# Macaca mulatta FKBP4 peptidylprolyl isomerase

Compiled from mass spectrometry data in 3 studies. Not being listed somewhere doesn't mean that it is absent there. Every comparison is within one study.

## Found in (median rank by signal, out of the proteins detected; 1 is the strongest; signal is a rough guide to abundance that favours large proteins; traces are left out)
- pituitary gland	rank 720 of 7200 (1 study)
- fallopian tube	rank 710 of 6400 (1 study)
- duodenum	rank 850 of 5900 (1 study)
- hypothalamus	rank 920 of 6100 (1 study)
- hippocampus	rank 980 of 5800 (1 study)
- supramarginal gyrus	rank 1000 of 6200 (1 study)
- liver	rank 970 of 4900 (1 study)
- stomach	rank 1200 of 6600 (1 study)
- ovary	rank 980 of 4400 (1 study)
- pancreas	rank 1100 of 5300 (1 study)
- adrenal gland	rank 1300 of 7100 (1 study)
- frontal pole	rank 1200 of 6000 (1 study)
- cecum	rank 1300 of 6500 (1 study)
- superior temporal gyrus	rank 1300 of 6000 (1 study)
- kidney	rank 1500 of 5900 (1 study)
- spleen	rank 1600 of 6400 (1 study)
- ileocecum	rank 1500 of 5300 (1 study)
- primary visual cortex	rank 710 of 1200 (1 study)
- thyroid gland	rank 1500 of 5000 (1 study)
- entorhinal cortex	rank 790 of 1300 (1 study)
- dorsolateral prefrontal cortex	rank 740 of 1100 (1 study)
- uterus	rank 1600 of 4800 (1 study)
- thymus	rank 2000 of 6800 (1 study)
- lung	rank 1900 of 6200 (1 study)
- seminal plasma	rank 1100 of 1600 (1 study)
- aortic arch	rank 1900 of 4800 (1 study)
- carotid artery	rank 2000 of 4500 (1 study)
- heart	rank 1900 of 3300 (1 study)
- skin of back	rank 2400 of 5300 (1 study)
- facial skin	rank 2300 of 3400 (1 study)
- femoral artery	rank 2400 of 3500 (1 study)